== Serine/threonine-protein phosphatase 4 catalytic subunit (Ppp4c), Mus musculus ==

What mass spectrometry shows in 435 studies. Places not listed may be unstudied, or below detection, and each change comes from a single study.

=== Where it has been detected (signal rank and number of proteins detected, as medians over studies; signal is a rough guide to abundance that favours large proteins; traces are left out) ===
- lung adenocarcinoma cells [rank 740 of 5500 (1 study)]
- iKras PDAC cells [rank 760 of 5100 (1 study)]
- forebrain excitatory neurons [rank 790 of 4700 (1 study)]
- retinal progenitor cells [rank 840 of 4700 (1 study)]
- visceral adipose tissue [rank 1200 of 8700 (1 study)]
- subcutaneous adipose tissue [rank 1300 of 8700 (1 study)]
- head [rank 1100 of 5800 (1 study)]
- cancer-associated fibroblasts [rank 1100 of 5500 (1 study)]
- neuroblastoma tumor [rank 1400 of 8200 (2 studies, 1300 to 1400)]
- mammary tumor cells [rank 820 of 2700 (1 study)]
- posterior presomitic mesoderm [rank 1400 of 7400 (1 study)]
- somites [rank 1400 of 7500 (1 study)]
- tenocytes [rank 1300 of 6200 (1 study)]
- anterior presomitic mesoderm [rank 1500 of 7500 (1 study)]
- lung neutrophils [rank 1200 of 4200 (1 study)]
- thoracic aorta [rank 1700 of 7900 (1 study)]
- activated B cells [rank 1700 of 7800 (2 studies, 1500 to 1800)]
- J774A.1 cells [rank 1500 of 5900 (1 study)]
- neural progenitor cells [rank 1300 of 4600 (2 studies, 1100 to 1500)]
- natural killer cells [rank 1300 of 4600 (2 studies, 1000 to 1600)]
- activated CD4+ T cells [rank 1300 of 4600 (2 studies, 1200 to 1500)]
- spermatocytes [rank 1700 of 7000 (1 study)]
- cardiac outflow tract [rank 1600 of 6200 (1 study)]
- sperm [rank 1300 of 4200 (3 studies, 980 to 1900)]
- pancreatic epithelial cells [rank 1500 of 5400 (1 study)]
- MutuDC cells [rank 1600 of 6400 (1 study)]
- morula [rank 1200 of 3300 (1 study)]
- embryonic cerebral cortex [rank 1600 of 6200 (2 studies, 1500 to 1800)]
- full-grown oocytes [rank 1300 of 3800 (2 studies)]
- MEF cells [rank 1500 of 5100 (1 study)]
- blood progenitor cells [rank 1900 of 8300 (1 study)]
- BV-2 cells [rank 1800 of 7100 (2 studies)]
- blastocyst [rank 1400 of 4200 (1 study)]
- spleen T cells [rank 1200 of 3300 (1 study)]
- mini-oocytes [rank 1700 of 6000 (1 study)]
- pancreas [rank 1800 of 7000 (3 studies, 620 to 2500)]
- BMA3.1A7 cells [rank 1600 of 5500 (1 study)]
- testis [rank 1600 of 5500 (8 studies, middle half 1500 to 2000)]
- CGR8 cells [rank 1700 of 6000 (1 study)]
- CD8+ T cells [rank 1800 of 6700 (12 studies, middle half 1500 to 2100)]
- RAW264.7 cells [rank 1600 of 5300 (3 studies, 1600 to 2900)]
- thymus [rank 2000 of 7800 (3 studies, 1100 to 2600)]
- gastruloids [rank 1600 of 5000 (1 study)]
- spermatogonia [rank 2000 of 7300 (1 study)]
- γδT17 cells [rank 1800 of 6100 (1 study)]
- cytotoxic T cells [rank 1900 of 6600 (5 studies, 1400 to 2400)]
- embryonic stem cells [rank 1700 of 5000 (23 studies, middle half 1300 to 2500)]
- round spermatids [rank 1800 of 6100 (2 studies, 1400 to 2300)]
- neural stem cells [rank 1500 of 4000 (3 studies, 1200 to 1900)]
- C2C12 myoblasts [rank 970 of 1700 (1 study)]
- cultured microglia [rank 2000 of 7000 (1 study)]
- midbrain [rank 1700 of 5100 (1 study)]
- tail tendon [rank 1200 of 2300 (1 study)]
- jejunum [rank 1800 of 5400 (3 studies, 1200 to 2800)]
- bone marrow pro/pre-B cells [rank 1600 of 4200 (1 study)]
- muscle stem cells [rank 1900 of 5900 (2 studies, 1500 to 2200)]
- bone marrow neutrophils [rank 1500 of 4000 (3 studies, 890 to 2000)]
- MIN6 cells [rank 1800 of 5600 (2 studies, 1600 to 2000)]
- muscle satellite cells [rank 1300 of 2700 (1 study)]
- cortical cultures (Mus musculus with Human alphaherpesvirus 1) [rank 1600 of 4100 (1 study)]
- IMG microglial cells [rank 2200 of 7700 (2 studies, 2100 to 2200)]
- spleen [rank 2200 of 7500 (9 studies, middle half 1600 to 3100)]
- hepatoma cells [rank 2300 of 8600 (1 study)]
- CD4+ T cells [rank 2100 of 7100 (7 studies, 1400 to 4000)]
- Ba/F3 cells [rank 1800 of 4900 (3 studies, 1300 to 2300)]
- immortalized bone marrow-derived macrophages [rank 1700 of 4400 (5 studies, 1200 to 3000)]
- oocytes [rank 1500 of 3600 (4 studies, 800 to 2100)]
- embryonic fibroblasts [rank 2000 of 6400 (20 studies, middle half 1400 to 2200)]
- spleen B cells [rank 2000 of 5900 (2 studies, 1900 to 2100)]
- B16-F10 cells [rank 2200 of 7400 (1 study)]
- T-cell blasts [rank 1700 of 4100 (1 study)]
- inhibitory forebrain neurons [rank 1600 of 3800 (1 study)]
- activated T cells [rank 1200 of 2300 (1 study)]
- peritoneal macrophages [rank 2200 of 6800 (1 study)]
- pre-B cells [rank 1500 of 3000 (2 studies, 1300 to 1600)]
- Hoxb8-FL cells [rank 1400 of 2600 (1 study)]
- bone marrow-derived macrophages [rank 2100 of 6200 (7 studies, 1400 to 4000)]
- neocortex [rank 1900 of 5100 (1 study)]
- small cell lung cancer cells [rank 2100 of 5700 (1 study)]
- glomerulus [rank 2200 of 6300 (3 studies, 1600 to 4700)]
- hematopoietic progenitor cells [rank 2200 of 6600 (1 study)]
- AML cells [rank 2100 of 5600 (1 study)]
- pancreatic cancer cells [rank 2300 of 7100 (1 study)]
- KPK cells [rank 1700 of 3700 (1 study)]
- pancreatic islets [rank 2400 of 7200 (4 studies, 1900 to 3700)]
- Neuro-2a cells [rank 2400 of 7200 (2 studies, 1800 to 3000)]
- podocytes [rank 2400 of 7400 (1 study)]
- leukemia stem cells [rank 2200 of 6100 (2 studies, 2000 to 2500)]
- C2C12 myotubes [rank 1800 of 3800 (3 studies, 1200 to 3100)]
- cerebral cortex [rank 2400 of 6800 (7 studies, 760 to 4500)]
- cortical cultures [rank 1900 of 4200 (1 study)]
- pluripotent stem cells [rank 2400 of 7000 (1 study)]
- B cells [rank 2300 of 6000 (3 studies, 2000 to 3600)]
- AML12 cells [rank 1900 of 4100 (3 studies, 1200 to 2300)]
- nucleus pulposus [rank 1900 of 4300 (1 study)]
- ovary [rank 2500 of 6900 (2 studies, 2100 to 2800)]
- NIH-3T3 cells [rank 2000 of 4600 (6 studies, 1600 to 2800)]
- immortalized macrophages [rank 2100 of 4900 (1 study)]
- back skin dermis [rank 1300 of 1900 (1 study)]
- small intestine [rank 2300 of 6000 (2 studies, 2100 to 2500)]
- 1-cell embryo [rank 1500 of 2500 (1 study)]
- brown adipose tissue [rank 2200 of 5300 (4 studies, 1300 to 3600)]
- retina [rank 2400 of 6100 (5 studies, 1300 to 2900)]
- cortical thymic epithelial cells [rank 1700 of 2900 (1 study)]
- colon (Mus musculus with Citrobacter rodentium) [rank 2100 of 4700 (1 study)]
- neural retina [rank 2500 of 6200 (2 studies, 1500 to 3400)]
- embryo [rank 2300 of 5400 (2 studies, 1900 to 2700)]
- cortical neurons [rank 2400 of 5800 (4 studies, 2000 to 3900)]
- microglia [rank 2400 of 6100 (8 studies, middle half 1900 to 2700)]
- mIMCD-3 cells [rank 2200 of 5100 (2 studies, 2100 to 2400)]
- Hepa 1-6 cells [rank 2500 of 6100 (2 studies, 1800 to 3200)]
- Paneth cells [rank 2100 of 4600 (1 study)]
- intestinal organoids [rank 2300 of 5300 (2 studies, 2200 to 2400)]
- Hoxb8 progenitor cells [rank 2200 of 4800 (1 study)]
- oocytes and preimplantation embryos [rank 1600 of 2600 (1 study)]
- bEnd.3 cells [rank 2300 of 5300 (2 studies, 1600 to 3100)]
- kidney medullary cells [rank 2100 of 4200 (1 study)]
- naive CD4+ T cells [rank 2100 of 4200 (2 studies, 1100 to 3100)]
- preosteoclasts [rank 2400 of 5600 (1 study)]
- Hoxb8-derived neutrophils [rank 2000 of 3900 (1 study)]
- bone marrow-derived dendritic cells [rank 1800 of 3200 (1 study)]
- marginal zone B cells [rank 2300 of 4900 (1 study)]
- splenic marginal zone B cells [rank 2300 of 4900 (1 study)]
- paw skin [rank 2700 of 6900 (2 studies, 2200 to 3200)]
- macrophages [rank 2400 of 5500 (2 studies, 1900 to 2900)]
- KP-1 cells [rank 2000 of 3600 (1 study)]
- synovial fluid cells [rank 1900 of 3100 (1 study)]
- lens fiber cells [rank 1600 of 2300 (1 study)]
- intestine [rank 2900 of 7600 (3 studies, 1700 to 4700)]
- E0771 cells [rank 2600 of 6000 (1 study)]
- Th2 cells [rank 2800 of 7200 (2 studies, 2200 to 3400)]
- C2C12 cells [rank 2600 of 6100 (2 studies, 1900 to 3300)]
- pericytes [rank 2400 of 5000 (1 study)]
- 8-cell embryo [rank 1600 of 2400 (1 study)]
- Paneth cells (Mus musculus with Salmonella enterica) [rank 2300 of 4600 (1 study)]
- ML-1 cells [rank 2800 of 7000 (1 study)]
- splenic red pulp macrophages [rank 2700 of 6400 (1 study)]
- GT1-7 cells [rank 2100 of 3700 (1 study)]
- sciatic nerve [rank 2500 of 5500 (6 studies, 2000 to 3300)]
- T cells [rank 2700 of 6100 (3 studies, 1600 to 2700)]
- dorsal root ganglion [rank 3200 of 8800 (2 studies, 2600 to 3900)]
- MPC3 cells [rank 1700 of 2500 (1 study)]
- cortical neurons (Mus musculus with West Nile virus) [rank 2400 of 4800 (1 study)]
- primary myoblasts [rank 2500 of 5000 (2 studies, 2400 to 2500)]
- hippocampus [rank 2700 of 5900 (16 studies, middle half 2000 to 3400)]
- pancreatic cancer organoids [rank 2500 of 5100 (1 study)]
- calvaria [rank 2400 of 4600 (1 study)]
- lung [rank 2900 of 6600 (11 studies, middle half 2500 to 3500)]
- astrocytes [rank 2900 of 6800 (2 studies, 2300 to 3600)]
- calvarial osteoblasts [rank 2500 of 4800 (1 study)]
- LM3 cells [rank 2700 of 5800 (1 study)]
- spinal cord macrophages [rank 3200 of 8400 (1 study)]
- small intestine epithelium [rank 2300 of 4200 (2 studies, 2200 to 2500)]
- colon epithelial cells [rank 3000 of 6800 (3 studies, 1500 to 4200)]
- brain endothelial cells [rank 2900 of 6400 (2 studies, 2700 to 3100)]
- large intestine [rank 3100 of 7300 (1 study)]
- reprogrammed hepatocytes [rank 2300 of 3800 (1 study)]
- NCU10K cells [rank 2200 of 3600 (1 study)]
- CLU177 cells [rank 2400 of 4100 (1 study)]
- cerebellum [rank 2900 of 6000 (5 studies, 1900 to 4100)]
- N9 microglia [rank 2900 of 6300 (1 study)]
- NSC-34 cells [rank 2900 of 6300 (1 study)]
- activated splenocytes [rank 2600 of 5000 (1 study)]
- primary neurons [rank 3600 of 9200 (1 study)]
- MII oocytes [rank 2300 of 3800 (2 studies, 1400 to 3200)]
- kidney [rank 3000 of 6600 (12 studies, middle half 2700 to 3500)]
- epididymal white adipose tissue [rank 3100 of 6700 (2 studies, 2500 to 3600)]
- bone marrow [rank 2900 of 6200 (3 studies, 1800 to 3800)]
- nucleus accumbens [rank 2700 of 5400 (1 study)]
- alveolar type 2 cells [rank 2300 of 3700 (1 study)]
- ileum [rank 2900 of 6100 (1 study)]
- fibroblasts [rank 3000 of 6400 (2 studies, 1900 to 4100)]
- colon [rank 3300 of 7500 (5 studies, 1500 to 3700)]
- bone marrow inflammatory monocytes [rank 3100 of 6700 (1 study)]
- bone marrow monocytes [rank 2500 of 4100 (1 study)]
- naive CD8+ T cells [rank 2700 of 4700 (2 studies, 1900 to 3500)]
- induced regulatory T cells [rank 2400 of 3800 (1 study)]
- granulosa cells [rank 2200 of 3200 (1 study)]
- heart [rank 3100 of 6000 (2 studies, 2900 to 3200)]
- distal colon [rank 3100 of 6000 (1 study)]
- lung tumor [rank 2800 of 5000 (2 studies, 2200 to 3400)]
- hepatocytes [rank 2800 of 4900 (2 studies, 1800 to 3700)]
- liver [rank 3000 of 5700 (43 studies, middle half 2500 to 3500)]
- spinal cord neural stem cells [rank 2900 of 5400 (1 study)]
- stomach [rank 3500 of 7700 (3 studies, 3400 to 4400)]
- gonadal adipose tissue [rank 3200 of 6400 (1 study)]
- proximal colon [rank 3100 of 5900 (1 study)]
- kidney tubules [rank 3300 of 6600 (1 study)]
- peritoneal exudate cells [rank 2800 of 4700 (1 study)]
- back skin [rank 2400 of 3600 (1 study)]
- forearm bone [rank 3300 of 6400 (1 study)]
- glomeruli [rank 4100 of 9700 (1 study)]
- aorta [rank 2700 of 4200 (2 studies, 2100 to 3400)]
- skin fibroblasts [rank 3100 of 5400 (1 study)]
- striatum [rank 3400 of 6500 (5 studies, 1700 to 4900)]
- brain [rank 3200 of 6000 (23 studies, middle half 2500 to 4100)]
- skeletal muscle [rank 3400 of 6500 (3 studies, 770 to 4000)]
- hippocampal CA pyramidal cell layer [rank 2600 of 3800 (1 study)]
- embryo head [rank 3600 of 7400 (1 study)]
- cortical astrocytes [rank 3500 of 6500 (1 study)]
- cortico-hippocampal neurons [rank 2700 of 4000 (1 study)]
- liver sinusoidal endothelial cells [rank 3500 of 6500 (1 study)]
- intestinal epithelial cells [rank 3700 of 7300 (1 study)]
- kidney glomerulus [rank 4100 of 8800 (1 study)]
- Pfa1 cells [rank 2800 of 4100 (1 study)]
- lung fibroblasts [rank 3800 of 7100 (1 study)]
- cortex [rank 3700 of 6700 (1 study)]
- hypothalamus [rank 3600 of 6300 (5 studies, 2200 to 4200)]
- peritoneal mast cells [rank 3100 of 4700 (1 study)]
- adipose tissue [rank 3700 of 6500 (1 study)]
- thalamus [rank 4300 of 8800 (1 study)]
- gonadal white adipocytes [rank 4100 of 7600 (1 study)]
- femur [rank 3700 of 6200 (1 study)]
- subcutaneous white adipose tissue [rank 3700 of 6100 (3 studies, 3400 to 3800)]
- cortical GFP-negative cells [rank 3200 of 4700 (1 study)]
- spinal cord [rank 3500 of 5400 (2 studies, 2200 to 4800)]
- MH22a cells [rank 3800 of 6300 (1 study)]
- B16 cells [rank 3600 of 5600 (1 study)]
- pelvis [rank 3800 of 6100 (1 study)]
- blood myeloid cells [rank 3800 of 6000 (1 study)]
- colon epithelium (Mus musculus with Citrobacter rodentium) [rank 3900 of 6300 (1 study)]
- lymph node T cells [rank 4200 of 7000 (1 study)]
- LLC cells [rank 3800 of 5500 (1 study)]
- spinal cord stem cell cultures [rank 4700 of 7700 (1 study)]
- mast cells [rank 4300 of 6600 (1 study)]
- prefrontal cortex [rank 4200 of 6200 (1 study)]

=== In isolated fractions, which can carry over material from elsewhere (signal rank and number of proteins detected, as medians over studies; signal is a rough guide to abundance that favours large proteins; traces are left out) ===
- bone marrow neutrophils, neutrophil extracellular traps (Mus musculus with SFTS virus) [rank 900 of 4200 (1 study)]
- bone marrow neutrophils, neutrophil extracellular traps [rank 1000 of 4600 (1 study)]
- bone marrow, cytoplasm [rank 1400 of 7300 (1 study)]
- E0771 LM2 cells, plasma membrane [rank 940 of 3300 (1 study)]
- small intestinal epithelial cells, cytosol [rank 1200 of 4900 (1 study)]
- mesothelial cells, cytosol [rank 1200 of 4200 (1 study)]
- embryonic stem cells, nucleus [rank 1200 of 4200 (1 study)]
- cerebral cortex, cytosol [rank 1800 of 8200 (1 study)]
- hippocampus, cytosol [rank 1800 of 7800 (1 study)]
- brain microvessels, microvascular fragments [rank 2600 of 9100 (1 study)]
- bone marrow, membranes [rank 2600 of 8900 (1 study)]

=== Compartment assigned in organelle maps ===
- cytoplasm [liver]

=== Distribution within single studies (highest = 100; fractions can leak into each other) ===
- small intestine 100, bone marrow 63, large intestine 61, gonadal adipose tissue 55, down to heart 26
- fractions of neural stem cells: cytosol 100, whole 47, nucleus 10
- fractions of 4T1 cells: small extracellular vesicles 100, large extracellular vesicles 90, 2800 g pellet 86, blebbisomes 55, down to motile vesicles 12

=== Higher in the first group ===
- LPS + IL-4 stimulation vs naive, in primary B cells from mouse lymph nodes, activated in culture: 1.7× (n=3)
- activated vs naive, in primary B cells from mouse lymph nodes: 1.7× (n=3)
- RDEB vs wild type, 3-4 weeks old, in forepaws of mice: quantified only in RDEB 4 wk (n=3)
- activated (CD11a-positive) vs control (CD11a-negative) CD4+ T cells, in P2rx7 knockout mice, in flow-sorted splenic CD4+ T cells from Plasmodium chabaudi-infected mice at day 6 of infection: 1.6× (n=3)

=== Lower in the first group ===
- TLR9 ligand added vs none, in wild-type B cells stimulated with anti-IgM and anti-CD40, in splenic CD23+ B cells from mice, purified and stimulated in vitro: 1.3× (n=4)
- TLR9 ligand added vs none, in Rock1 knockout B cells stimulated with anti-IgM and anti-CD40, in splenic CD23+ B cells from mice, purified and stimulated in vitro: 1.3× (n=4)
- 4 weeks vs 1 week of age, in kidney of C57BL/6J mice: 1.6× (n=10)
- osmotic stress (sucrose 450 mosm/L, 24 h) vs control medium, both mock transfected, in mouse embryonic fibroblast (MEF) cells: 1.7× (n=5)
- osmotic stress (sucrose 450 mosm/L, 24 h) vs control medium, both Bpgm knockdown, in mouse embryonic fibroblast (MEF) cells: 1.7× (n=5)
- valinomycin with oleic acid vs valinomycin alone, in mouse NIH-3T3 fibroblasts: quantified only in Valinomycin (n=3)

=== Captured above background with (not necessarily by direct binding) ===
- microcystin-LR beads vs empty beads, double knockout cells, in microcystin-LR bead pull-downs from mouse embryonic fibroblasts: 6.2× (n=3)

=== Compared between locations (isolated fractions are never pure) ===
- MoVes vs small EVs, in extracellular vesicles from mouse 4T1 breast cancer cells: 6.6× lower (n=3)
- MoVes vs large EVs, in extracellular vesicles from mouse 4T1 breast cancer cells: 7.6× lower (n=3)
- nucleus vs whole cell input, in mouse neural stem cells: 4.6× lower (n=4)
- nucleus vs cytosol, in mouse neural stem cells: 9.6× lower (n=4)
- TIS vs parental cell lysate, in Mus musculus T-cell blasts: quantified only in CD4 T cells (n=3)
- exosomes vs parental cell lysate, in Mus musculus T-cell blasts: 1.7× lower (n=3)
- thymus vs spleen, in Mus musculus: 1.7× higher (n=3)